**Sus scrofa TAPBPL, TAP binding protein like**

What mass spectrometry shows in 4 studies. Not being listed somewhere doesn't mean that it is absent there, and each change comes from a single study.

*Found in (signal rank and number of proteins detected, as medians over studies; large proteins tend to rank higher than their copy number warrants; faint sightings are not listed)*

• lung [#2100 of 6100 (1 study)]
• duodenum [#2200 of 3500 (1 study)]
• endometrium [#3600 of 5100 (1 study)]
• pancreatic ductal organoids [#5800 of 8300 (1 study)]